**plsB Glycerol-3-phosphate acyltransferase in Proteus mirabilis**

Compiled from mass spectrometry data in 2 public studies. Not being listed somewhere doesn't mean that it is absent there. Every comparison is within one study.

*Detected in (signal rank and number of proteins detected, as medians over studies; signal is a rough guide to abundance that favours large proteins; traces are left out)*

* cultured cells; no. 290 of 1700 (1 study)
* biofilm (Proteus mirabilis with Enterococcus faecalis); no. 1200 of 5000 (1 study)
* biofilm (Proteus mirabilis with Escherichia coli with Enterococcus faecalis); no. 1300 of 5700 (1 study)
* biofilm (Proteus mirabilis with Escherichia coli); no. 1400 of 5300 (1 study)